== Zymomonas mobilis ZMO0103 (Beta-lactamase) ==

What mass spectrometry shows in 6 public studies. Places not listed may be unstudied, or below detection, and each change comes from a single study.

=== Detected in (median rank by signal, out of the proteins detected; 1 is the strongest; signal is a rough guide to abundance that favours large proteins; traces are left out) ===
- cultured cells  no. 590 of 1500 (6 studies, 460 to 790)

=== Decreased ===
- cellobiose-adapted growth vs glucose growth, in extracellular fraction (culture supernatant) of Zymomonas mobilis ZM4 expressing Caulobacter crescentus glycosyl hydrolase GH3: 2.1x (n=3)
- 100% hydrolysate vs minimal medium, in Zymomonas mobilis ZM4 cultures grown anaerobically: 1.7x (n=3)